**PKP1 (Plastidial pyruvate kinase 1, chloroplastic), Arabidopsis thaliana**

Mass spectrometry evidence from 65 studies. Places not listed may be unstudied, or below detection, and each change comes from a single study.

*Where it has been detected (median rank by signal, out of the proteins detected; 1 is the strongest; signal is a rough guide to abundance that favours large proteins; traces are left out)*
  leaf epidermis (Arabidopsis thaliana with Fusarium graminearum) | #290 of 3600 (1 study)
  leaf epidermis | #300 of 3700 (1 study)
  cell suspension culture | #350 of 4800 (1 study)
  root | #520 of 4800 (7 studies, 270 to 700)
  shoot | #540 of 4400 (5 studies, 210 to 870)
  cultured cells | #510 of 3500 (3 studies, 170 to 840)
  seedling | #540 of 3900 (20 studies, middle half 420 to 780)
  whole plant | #610 of 4600 (5 studies, 260 to 2400)
  seed | #890 of 7800 (1 study)
  mature pollen | #730 of 3700 (1 study)
  rosette | #610 of 2500 (5 studies, 340 to 850)
  leaf | #660 of 2300 (16 studies, middle half 460 to 960)
  seedling (Arabidopsis thaliana with Actinacidiphila bryophytorum) | #680 of 2400 (1 study)
  seedling (Arabidopsis thaliana with Actinacidiphila cocklensis) | #700 of 2400 (1 study)
  dry seed | #780 of 2800 (1 study)

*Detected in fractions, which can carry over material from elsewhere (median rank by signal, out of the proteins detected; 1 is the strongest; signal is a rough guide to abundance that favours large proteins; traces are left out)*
  seed, polysomes | #180 of 5300 (1 study)
  cell suspension culture, soluble fraction | #220 of 6000 (1 study)
  seed, monosomes | #520 of 6300 (1 study)
  leaf, ammonium sulfate fraction | #270 of 1300 (1 study)
  cotyledon, soluble fraction | #350 of 1800 (1 study)
  leaf, chloroplasts | #340 of 1400 (1 study)
  hypocotyl, cytosol | #580 of 2900 (1 study)

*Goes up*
  clpc1 mutant vs wild type, in seedlings of Arabidopsis thaliana Col-0: 1.7x (n=3)
  gun1-101 clpc1 double mutant (20 days) vs wild type (11 days), in seedlings of Arabidopsis thaliana Col-0: 1.7x (n=3)
  24 h white light vs 0 h (etiolated), in whole seedlings of Arabidopsis thaliana Col-0 grown 3 days in the dark: 1.5x (n=3)
  48 h white light vs 0 h (etiolated), in whole seedlings of Arabidopsis thaliana Col-0 grown 3 days in the dark: 1.7x (n=3)
  72 h white light vs 0 h (etiolated), in whole seedlings of Arabidopsis thaliana Col-0 grown 3 days in the dark: 2x (n=3)
  96 h white light vs 0 h (etiolated), in whole seedlings of Arabidopsis thaliana Col-0 grown 3 days in the dark: 2x (n=3)

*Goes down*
  combined high light and chilling stress (72 h) vs control conditions, in Col-0, in rosette leaves of Arabidopsis thaliana Col-0 plants: 1.7x (n=3)
  imbibed (48 h) vs after-ripened seeds, monosomal fraction, in seeds of Arabidopsis thaliana accession Cvi-0: 1.8x (n=3)
  carbon starvation vs control with carbon, in atg5 knockout, in Arabidopsis thaliana plants: 1.5x (n=4)
  nitrogen starvation vs control with nitrogen, in atg7 knockout, in Arabidopsis thaliana plants: 1.7x (n=4)
  nitrogen starvation vs control with nitrogen, in atg8 nine-gene mutant, in Arabidopsis thaliana plants: 1.5x (n=4)